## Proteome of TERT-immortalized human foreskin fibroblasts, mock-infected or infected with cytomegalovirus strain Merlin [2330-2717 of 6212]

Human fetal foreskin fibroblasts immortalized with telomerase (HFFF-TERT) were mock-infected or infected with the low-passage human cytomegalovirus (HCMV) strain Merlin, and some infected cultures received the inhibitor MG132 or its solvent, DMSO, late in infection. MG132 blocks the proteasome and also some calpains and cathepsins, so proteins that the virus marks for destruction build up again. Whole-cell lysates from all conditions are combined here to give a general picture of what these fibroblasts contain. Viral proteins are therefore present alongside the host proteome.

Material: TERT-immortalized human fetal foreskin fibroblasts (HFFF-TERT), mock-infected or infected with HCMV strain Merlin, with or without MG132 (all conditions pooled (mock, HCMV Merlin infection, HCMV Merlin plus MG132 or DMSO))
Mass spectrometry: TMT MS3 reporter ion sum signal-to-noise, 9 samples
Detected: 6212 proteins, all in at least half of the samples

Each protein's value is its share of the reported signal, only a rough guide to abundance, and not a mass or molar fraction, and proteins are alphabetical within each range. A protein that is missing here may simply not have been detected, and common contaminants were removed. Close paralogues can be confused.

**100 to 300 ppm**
Multidrug resistance-associated protein 1 (ABCC1); Palmitoyl-protein thioesterase ABHD10, mitochondrial (ABHD10); 3-ketoacyl-CoA thiolase, peroxisomal (ACAA1); Short-chain specific acyl-CoA dehydrogenase, mitochondrial (ACADS); Short/branched chain specific acyl-CoA dehydrogenase, mitochondrial (ACADSB); Actin-like protein 6A (ACTL6A); Actin-related protein 10 (ACTR10); Disintegrin and metalloproteinase domain-containing protein 10 (ADAM10); Acireductone dioxygenase (ADI1); ATPase family gene 2 protein homolog A (AFG2A); AH receptor-interacting protein (AIP); Aldehyde dehydrogenase family 3 member A2 (ALDH3A2); THO complex subunit 4 (ALYREF); Ankyrin repeat domain-containing protein 17 (ANKRD17); Anillin (ANLN); Anthrax toxin receptor 2 (ANTXR2); Methylthioribulose-1-phosphate dehydratase (APIP); MICOS complex subunit MIC27 (APOOL); Rho GTPase-activating protein 12 (ARHGAP12); Rho GTPase-activating protein 29 (ARHGAP29); Rho GTPase-activating protein 35 (ARHGAP35); Rho GTPase-activating protein 5 (ARHGAP5); Rho guanine nucleotide exchange factor 10 (ARHGEF10); Rho guanine nucleotide exchange factor 12 (ARHGEF12); Actin-related protein 2/3 complex subunit 5-like protein (ARPC5L); ATP synthase peripheral stalk subunit b, mitochondrial (ATP5PB); ATP synthase peripheral stalk subunit F6, mitochondrial (ATP5PF); V-type proton ATPase subunit H (ATP6V1H).
Ataxin-10 (ATXN10); Tyrosine-protein kinase receptor UFO (AXL); Bromodomain-containing protein 1 (BRD1); Mitotic checkpoint protein BUB3 (BUB3); Splicing factor Cactin (CACTIN); Calcium-binding and coiled-coil domain-containing protein 2 (CALCOCO2); Carbonyl reductase [NADPH] 3 (CBR3); Coiled-coil and C2 domain-containing protein 1B (CC2D1B); Coiled-coil domain-containing protein 124 (CCDC124); Coiled-coil domain-containing protein 22 (CCDC22); Coiled-coil domain-containing protein 6 (CCDC6); CCN family member 2 (CCN2); Cyclin-dependent kinase 13 (CDK13); CDKN2A-interacting protein (CDKN2AIP); Charged multivesicular body protein 5 (CHMP5); Chromatin target of PRMT1 protein (CHTOP); Cold-inducible RNA-binding protein (CIRBP); Chloride channel CLIC-like protein 1 (CLCC1); Clathrin light chain B (CLTB); Cytochrome c oxidase assembly factor 7 (COA7); Collagen alpha-2(IV) chain (COL4A2); COMM domain-containing protein 10 (COMMD10); Coatomer subunit gamma-2 (COPG2); COP9 signalosome complex subunit 5 (COPS5); Cytochrome c oxidase subunit 6C (COX6C); Cytochrome c oxidase subunit 7A2-like, mitochondrial (COX7A2L); Carnitine O-palmitoyltransferase 2, mitochondrial (CPT2); Cellular retinoic acid-binding protein 2 (CRABP2).
Protein disulfide isomerase CRELD1 (CRELD1); Casein kinase II subunit beta (CSNK2B); C-terminal-binding protein 1 (CTBP1); C-terminal-binding protein 2 (CTBP2); Transcriptional repressor CTCF (CTCF); Cytochrome P450 20A1 (CYP20A1); Small ribosomal subunit protein mS29 (DAP3); Death-associated protein kinase 3 (DAPK3); Drebrin-like protein (DBNL); DDB1- and CUL4-associated factor 8 (DCAF8); m7GpppX diphosphatase (DCPS); D-dopachrome decarboxylase (DDT); Probable ATP-dependent RNA helicase DDX20 (DDX20); ATP-dependent RNA helicase DDX54 (DDX54); Pre-mRNA-splicing factor ATP-dependent RNA helicase DHX16 (DHX16); DIS3-like exonuclease 2 (DIS3L2); Disks large homolog 5 (DLG5); Dipeptidyl peptidase 9 (DPP9); Dual specificity tyrosine-phosphorylation-regulated kinase 1A (DYRK1A); Ethylmalonyl-CoA decarboxylase (ECHDC1); Enhancer of mRNA-decapping protein 3 (EDC3); Ephrin-B2 (EFNB2); Egl nine homolog 1 (EGLN1); Histone-lysine N-methyltransferase EHMT1 (EHMT1); Eukaryotic translation initiation factor 2D (EIF2D); Elongin-A (ELOA); Elongator complex protein 2 (ELP2); ER membrane protein complex subunit 3 (EMC3).
ER membrane protein complex subunit 8 (EMC8); Echinoderm microtubule-associated protein-like 3 (EML3); Transcription and mRNA export factor ENY2 (ENY2); Band 4.1-like protein 1 (EPB41L1); Ephrin type-B receptor 2 (EPHB2); Epoxide hydrolase 1 (EPHX1); Epidermal growth factor receptor kinase substrate 8 (EPS8); DNA excision repair protein ERCC-5 (ERCC5); ERI1 exoribonuclease 3 (ERI3); RNA-binding protein EWS (EWSR1); Fatty acid desaturase 3 (FADS3); Four and a half LIM domains protein 3 (FHL3); FH1/FH2 domain-containing protein 1 (FHOD1); Pre-mRNA 3'-end-processing factor FIP1 (FIP1L1); Ferritin light chain (FTL); Large ribosomal subunit protein mL64 (GADD45GIP1); Galactokinase (GALK1); N-acetylgalactosaminyltransferase 7 (GALNT7); Glutamate--cysteine ligase regulatory subunit (GCLM); Gamma-glutamylcyclotransferase (GGCT); Glucose-induced degradation protein 8 homolog (GID8); Glycosyltransferase 8 domain-containing protein 1 (GLT8D1); Glutamine synthetase (GLUL); Glucosamine-6-phosphate deaminase 1 (GNPDA1); Protein GOLM2 (GOLM2); Golgi SNAP receptor complex member 2 (GOSR2); G-patch domain and KOW motifs-containing protein (GPKOW); Growth factor receptor-bound protein 2 (GRB2).
GRIP1-associated protein 1 (GRIPAP1); Gasdermin-E (GSDME); Glutathione synthetase (GSS); PTB domain-containing engulfment adapter protein 1 (GULP1); Hydroxyacyl-coenzyme A dehydrogenase, mitochondrial (HADH); E3 ubiquitin-protein ligase HECTD3 (HECTD3); Probable helicase with zinc finger domain (HELZ); Signal peptide peptidase (HM13); Hydroxymethylglutaryl-CoA lyase, mitochondrial (HMGCL); 3-hydroxy-3-methylglutaryl-coenzyme A reductase (HMGCR); High mobility group nucleosome-binding domain-containing protein 3 (HMGN3); Heterogeneous nuclear ribonucleoprotein A0 (HNRNPA0); Hippocalcin-like protein 1 (HPCAL1); Hypoxanthine-guanine phosphoribosyltransferase (HPRT1); Heat shock 70 kDa protein 12A (HSPA12A); Protein HTATIP2 (HTATIP2); Intercellular adhesion molecule 1 (ICAM1); Interleukin-6 receptor subunit beta (IL6ST); Inositol polyphosphate-5-phosphatase A (INPP5A); Integrator complex subunit 1 (INTS1); Integrator complex subunit 13 (INTS13); Integrator complex subunit 4 (INTS4); Integrator complex subunit 6 (INTS6); Probable E3 ubiquitin-protein ligase IRF2BPL (IRF2BPL); E3 ubiquitin-protein ligase Itchy homolog (ITCH); Integrin beta-3 (ITGB3); Inositol 1,4,5-trisphosphate-gated calcium channel ITPR1 (ITPR1); Inositol 1,4,5-trisphosphate-gated calcium channel ITPR2 (ITPR2).
Protein IWS1 homolog (IWS1); Jupiter microtubule associated homolog 2 (JPT2); Katanin p60 ATPase-containing subunit A-like 1 (KATNAL1); Lysine-specific demethylase 2A (KDM2A); Importin subunit alpha-7 (KPNA6); Endoribonuclease LACTB2 (LACTB2); Ragulator complex protein LAMTOR1 (LAMTOR1); Glutathione S-transferase LANCL1 (LANCL1); La-related protein 4B (LARP4B); Leucine--tRNA ligase, mitochondrial (LARS2); Lysosomal acid lipase/cholesteryl ester hydrolase (LIPA); Leucyl-cystinyl aminopeptidase (LNPEP); Lipopolysaccharide-responsive and beige-like anchor protein (LRBA); Leucine-rich repeat-containing protein 40 (LRRC40); Microtubule-associated protein 1S (MAP1S); MAP7 domain-containing protein 3 (MAP7D3); Mitogen-activated protein kinase 14 (MAPK14); Microtubule-associated protein RP/EB family member 2 (MAPRE2); Microtubule-associated protein RP/EB family member 3 (MAPRE3); Mannan-binding lectin serine protease 1 (MASP1); Methylcrotonoyl-CoA carboxylase subunit alpha, mitochondrial (MCCC1); Mapk-regulated corepressor-interacting protein 1 (MCRIP1); MTOR-associated protein MEAK7 (MEAK7); Mediator of RNA polymerase II transcription subunit 1 (MED1); Microfibrillar-associated protein 1 (MFAP1); Mitofusin-2 (MFN2); Alpha-1,6-mannosyl-glycoprotein 2-beta-N-acetylglucosaminyltransferase (MGAT2); [F-actin]-monooxygenase MICAL3 (MICAL3).
Muskelin (MKLN1); CDK-activating kinase assembly factor MAT1 (MNAT1); MORC family CW-type zinc finger protein 3 (MORC3); Multiple PDZ domain protein (MPDZ); Large ribosomal subunit protein bL12m (MRPL12); Large ribosomal subunit protein mL39 (MRPL39); Large ribosomal subunit protein mL46 (MRPL46); Small ribosomal subunit protein mS31 (MRPS31); mRNA turnover protein 4 homolog (MRTO4); Mitochondrial carrier homolog 1 (MTCH1); Unconventional myosin-X (MYO10); N-alpha-acetyltransferase 50 (NAA50); Nuclear cap-binding protein subunit 3 (NCBP3); NADH dehydrogenase [ubiquinone] 1 alpha subcomplex subunit 2 (NDUFA2); NADH dehydrogenase [ubiquinone] 1 alpha subcomplex subunit 6 (NDUFA6); NADH dehydrogenase [ubiquinone] 1 beta subcomplex subunit 9 (NDUFB9); NADH dehydrogenase [ubiquinone] flavoprotein 3, mitochondrial (NDUFV3); Nectin-2 (NECTIN2); Nuclear factor of activated T-cells, cytoplasmic 4 (NFATC4); Probable aminopeptidase NPEPL1 (NPEPL1); Nuclear receptor-binding protein (NRBP1); Ribosome biogenesis protein NSA2 homolog (NSA2); E3 SUMO-protein ligase NSE2 (NSMCE2); Non-structural maintenance of chromosomes element 3 homolog (NSMCE3); Protein numb homolog (NUMB); Nucleoporin NUP188 (NUP188); Nucleoporin p54 (NUP54); Nucleoporin p58/p45 (NUP58).
Protein O-GlcNAcase (OGA); Prolyl 3-hydroxylase OGFOD1 (OGFOD1); tRNA N6-adenosine threonylcarbamoyltransferase (OSGEP); Poly(A) polymerase alpha (PAPOLA); Protein PAT1 homolog 1 (PATL1); PAX3- and PAX7-binding protein 1 (PAXBP1); Protein PBDC1 (PBDC1); Propionyl-CoA carboxylase alpha chain, mitochondrial (PCCA); PEST proteolytic signal-containing nuclear protein (PCNP); 28 kDa heat- and acid-stable phosphoprotein (PDAP1); Programmed cell death protein 10 (PDCD10); Peroxisomal membrane protein PEX14 (PEX14); 6-phosphogluconolactonase (PGLS); PHD finger-like domain-containing protein 5A (PHF5A); PHD finger protein 6 (PHF6); PH-interacting protein (PHIP); Pleckstrin homology-like domain family B member 2 (PHLDB2); Peptidyl-prolyl cis-trans isomerase NIMA-interacting 4 (PIN4); Lysosomal phospholipase A and acyltransferase (PLA2G15); 5'-3' exonuclease PLD3 (PLD3); Perilipin-2 (PLIN2); DNA polymerase alpha catalytic subunit (POLA1); Serum paraoxonase/arylesterase 2 (PON2); Peptidyl-prolyl cis-trans isomerase H (PPIH); Peptidyl-prolyl cis-trans isomerase-like 1 (PPIL1); RING-type E3 ubiquitin-protein ligase PPIL2 (PPIL2); Protein phosphatase 1 regulatory subunit 12C (PPP1R12C); Serine/threonine-protein phosphatase 2A catalytic subunit beta isoform (PPP2CB).
Serine/threonine-protein phosphatase 2A 65 kDa regulatory subunit A beta isoform (PPP2R1B); Peptidylprolyl isomerase domain and WD repeat-containing protein 1 (PPWD1); Protein regulator of cytokinesis 1 (PRC1); Prolyl endopeptidase-like (PREPL); Protein PRRC2A (PRRC2A); Proteasome activator complex subunit 3 (PSME3); Ras-related protein Rab-23 (RAB23); Ras-related protein Rab-32 (RAB32); Ras-related protein Rab-5B (RAB5B); Rac GTPase-activating protein 1 (RACGAP1); mRNA export factor RAE1 (RAE1); Ras-related protein Rap-2b (RAP2B); Histone-binding protein RBBP4 (RBBP4); Splicing factor 45 (RBM17); RNA-binding protein 5 (RBM5); Retinol dehydrogenase 11 (RDH11); Receptor expression-enhancing protein 3 (REEP3); All-trans-retinol 13,14-reductase (RETSAT); RANBP2-like and GRIP domain-containing protein 5/6 (RGPD5); Chaperone Ric-8A (RIC8A); Rho family-interacting cell polarization regulator 1 (RIPOR1); mRNA-capping enzyme (RNGTT); Roundabout homolog 2 (ROBO2); Protein XRP2 (RP2); Small ribosomal subunit protein eS27 (RPS27); Ribosomal protein S6 kinase alpha-2 (RPS6KA2); Regulatory-associated protein of mTOR (RPTOR); SAM and SH3 domain-containing protein 1 (SASH1).
Protein SCAF11 (SCAF11); Secernin-1 (SCRN1); Vesicle-trafficking protein SEC22b (SEC22B); Protein sel-1 homolog 1 (SEL1L); Actin-histidine N-methyltransferase (SETD3); Splicing factor 3B subunit 5 (SF3B5); SH3 domain-containing protein 19 (SH3D19); Endophilin-B2 (SH3GLB2); Paired amphipathic helix protein Sin3b (SIN3B); S-phase kinase-associated protein 1 (SKP1); SLAIN motif-containing protein 2 (SLAIN2); Mitochondrial carnitine/acylcarnitine carrier protein (SLC25A20); Solute carrier family 38 member 10 (SLC38A10); Choline transporter-like protein 2 (SLC44A2); Sodium/hydrogen exchanger 1 (SLC9A1); Small acidic protein (SMAP); SWI/SNF-related matrix-associated actin-dependent regulator of chromatin subfamily B member 1 (SMARCB1); Nonsense-mediated mRNA decay factor SMG8 (SMG8); Synaptosomal-associated protein 23 (SNAP23); Synaptosomal-associated protein 29 (SNAP29); NHP2-like protein 1 (SNU13); Superoxide dismutase [Mn], mitochondrial (SOD2); Nuclear autoantigen Sp-100 (SP100); Proto-oncogene tyrosine-protein kinase Src (SRC); Serum response factor-binding protein 1 (SRFBP1); SLIT-ROBO Rho GTPase-activating protein 1 (SRGAP1); Serine racemase (SRR); Serine/arginine-rich splicing factor 7 (SRSF7).
Stomatin-like protein 2, mitochondrial (STOML2); E3 ubiquitin-protein ligase CHIP (STUB1); ATP-dependent RNA helicase SUPV3L1, mitochondrial (SUPV3L1); Protein TANC1 (TANC1); Antigen peptide transporter 1 (TAP1); Protein TASOR (TASOR); TBC1 domain family member 2B (TBC1D2B); TBC1 domain family member 9B (TBC1D9B); Tubulin-specific chaperone A (TBCA); Transducin beta-like protein 3 (TBL3); TRPM8 channel-associated factor 1 (TCAF1); Transcription elongation factor A protein-like 4 (TCEAL4); Very-long-chain enoyl-CoA reductase (TECR); Telomeric repeat-binding factor 2 (TERF2); Testis-expressed protein 2 (TEX2); Transmembrane emp24 domain-containing protein 4 (TMED4); Transmembrane protein 87A (TMEM87A); Thiopurine S-methyltransferase (TPMT); Tripeptidyl-peptidase 1 (TPP1); Tripartite motif-containing protein 16 (TRIM16); Tripartite motif-containing protein 26 (TRIM26); Activating signal cointegrator 1 (TRIP4); tRNA (guanine(37)-N(1))-methyltransferase (TRMT5); tRNA (adenine(58)-N(1))-methyltransferase non-catalytic subunit TRM6 (TRMT6); Pseudouridylate synthase TRUB1 (TRUB1); Tuberin (TSC2); Tetratricopeptide repeat protein 28 (TTC28); Thioredoxin domain-containing protein 9 (TXNDC9).
Thioredoxin-interacting protein (TXNIP); Ubiquitin-protein ligase E3C (UBE3C); Ubiquilin-2 (UBQLN2); Ubiquitin carboxyl-terminal hydrolase isozyme L5 (UCHL5); Early phosphoprotein p84 (UL112/UL113) from Human cytomegalovirus; Ubiquitin carboxyl-terminal hydrolase 19 (USP19); U3 small nucleolar RNA-associated protein 25 homolog (UTP25); Prefoldin subunit 3 (VBP1); Vacuolar protein sorting-associated protein 16 homolog (VPS16); Vacuolar protein sorting-associated protein 33B (VPS33B); Vacuolar protein-sorting-associated protein 36 (VPS36); Vacuolar protein sorting-associated protein 8 homolog (VPS8); WD repeat and FYVE domain-containing protein 1 (WDFY1); WD repeat-containing protein 48 (WDR48); WD repeat-containing protein 5 (WDR5); Serine/threonine-protein kinase WNK1 (WNK1); Transcriptional coactivator YAP1 (YAP1); Y-box-binding protein 3 (YBX3); Zinc finger CCCH domain-containing protein 18 (ZC3H18); Zinc finger C3HC-type protein 1 (ZC3HC1); Zinc finger FYVE domain-containing protein 16 (ZFYVE16).

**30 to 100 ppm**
Alpha-aminoadipic semialdehyde synthase, mitochondrial (AASS); Actin filament-associated protein 1 (AFAP1); Arf-GAP domain and FG repeat-containing protein 1 (AGFG1); Protein argonaute-1 (AGO1); Golgi-resident adenosine 3',5'-bisphosphate 3'-phosphatase (BPNT2); Cyclin-dependent kinase 11B (CDK11B); ATP-dependent Clp protease proteolytic subunit, mitochondrial (CLPP); CBP80/20-dependent translation initiation factor (CTIF); Cathepsin Z (CTSZ); Protein diaphanous homolog 3 (DIAPH3); Zinc finger protein ubi-d4 (DPF2); Dipeptidyl peptidase 4 (DPP4); EF-hand domain-containing protein D2 (EFHD2); GDP-fucose protein O-fucosyltransferase 4 (FUT11); Glutamine amidotransferase-like class 1 domain-containing protein 3, mitochondrial (GATD3); COP9 signalosome complex subunit 1 (GPS1); Histone H2A type 2-A (H2AC18); Putative histone H2B type 2-C (H2BC20P); Kinesin-like protein KIF13B (KIF13B); Lysophosphatidylcholine acyltransferase 2 (LPCAT2); Serine/threonine-protein kinase MARK2 (MARK2); Methyl-CpG-binding protein 2 (MECP2); Small ribosomal subunit protein mS27 (MRPS27); Nuclear factor of activated T-cells 5 (NFAT5); Na(+)/H(+) exchange regulatory cofactor NHE-RF1 (NHERF1); RNA-binding protein NOB1 (NOB1).
Histone-lysine N-methyltransferase NSD3 (NSD3); Nuclear speckle splicing regulatory protein 1 (NSRP1); Oxysterol-binding protein-related protein 10 (OSBPL10); Protein mono-ADP-ribosyltransferase PARP9 (PARP9); Pre-mRNA cleavage complex 2 protein Pcf11 (PCF11); Platelet-derived growth factor receptor alpha (PDGFRA); PHD finger protein 14 (PHF14); Phosphatidylinositol 4,5-bisphosphate 3-kinase catalytic subunit alpha isoform (PIK3CA); Peptidyl-prolyl cis-trans isomerase F, mitochondrial (PPIF); 5'-AMP-activated protein kinase subunit beta-1 (PRKAB1); Proteasome subunit beta type-4 (PSMB4); Retinoblastoma-binding protein 5 (RBBP5); RNA-binding protein 15 (RBM15); RNA-binding protein 6 (RBM6); RNA-binding motif, single-stranded-interacting protein 3 (RBMS3); Replication factor C subunit 4 (RFC4); Mitochondrial Rho GTPase 2 (RHOT2); Ras-related GTP-binding protein C (RRAGC); Ras-related protein R-Ras2 (RRAS2); Serine/threonine-protein kinase SMG1 (SMG1); Sorting nexin-4 (SNX4); Serine palmitoyltransferase 2 (SPTLC2); Striatin-interacting protein 1 (STRIP1); Serine/threonine-protein kinase TAO2 (TAOK2); Threonine--tRNA ligase, mitochondrial (TARS2); TBC1 domain family member 8B (TBC1D8B).
Tubulin-specific chaperone C (TBCC); Transmembrane protein 209 (TMEM209); Thymosin beta-10 (TMSB10); Thioredoxin-related transmembrane protein 1 (TMX1); Trinucleotide repeat-containing gene 6A protein (TNRC6A); Toll-interacting protein (TOLLIP); E3 ubiquitin-protein ligase UHRF1 (UHRF1).